**Stk11 – Serine/threonine-protein kinase STK11 in Rattus norvegicus [D4AE59]**

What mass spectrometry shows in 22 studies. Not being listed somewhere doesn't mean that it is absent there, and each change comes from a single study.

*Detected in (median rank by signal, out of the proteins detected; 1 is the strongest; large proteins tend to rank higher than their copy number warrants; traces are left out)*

- medial prefrontal cortex — no. 2100 of 4500 (1 study)
- testis — no. 1800 of 3000 (4 studies, 1400 to 2100)
- cerebellum molecular layer — no. 2600 of 5100 (1 study)
- spinal cord — no. 3100 of 6200 (3 studies, 780 to 3500)
- spermatids — no. 2500 of 4200 (1 study)
- brain — no. 3000 of 6100 (2 studies, 2200 to 3900)
- nucleus accumbens — no. 3000 of 5900 (2 studies, 2300 to 3700)
- hippocampus — no. 3600 of 8000 (3 studies, 3100 to 4100)
- frontal cortex — no. 3500 of 5800 (2 studies, 3200 to 3700)
- Sertoli cells — no. 3000 of 4400 (1 study)
- cerebellar white matter — no. 3400 of 4900 (1 study)
- right ventricle — no. 3600 of 5300 (1 study)
- neurointermediate lobe of pituitary — no. 4400 of 7300 (2 studies, 4200 to 4600)
- INS-1E cells — no. 5500 of 10000 (1 study)

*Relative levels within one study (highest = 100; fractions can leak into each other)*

- testis 100, kidney 26, lung 15

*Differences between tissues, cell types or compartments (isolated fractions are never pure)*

- membrane fraction vs total lysate [Rattus norvegicus INS-1E cells]: 3.7-fold lower (n=3)
- testis vs liver, both fresh frozen [Rattus norvegicus]: quantified only in testis frozen (n=4)
- testis vs kidney [Rattus norvegicus]: 3.9-fold higher (n=4)